Drosophila melanogaster GH11843p (Dmel\CG13928)

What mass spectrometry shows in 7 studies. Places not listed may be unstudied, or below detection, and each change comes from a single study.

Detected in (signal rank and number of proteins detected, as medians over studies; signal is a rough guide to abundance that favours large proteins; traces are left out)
- head: no. 880 of 5300 (3 studies, 740 to 1500)
- prepupa: no. 2000 of 6900 (1 study)
- testis: no. 2000 of 5700 (1 study)

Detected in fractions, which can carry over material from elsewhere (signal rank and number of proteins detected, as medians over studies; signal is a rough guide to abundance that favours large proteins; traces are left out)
- brain, mitochondria: no. 390 of 2000 (1 study)

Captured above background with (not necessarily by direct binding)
- DNA pull-downs of in vitro assembled chromatin from Drosophila melanogaster embryo extract incubated with adult head nuclear extract | meta-loop anchor L34_A39 DNA vs control DNA pull-down | 2.4x (n=3)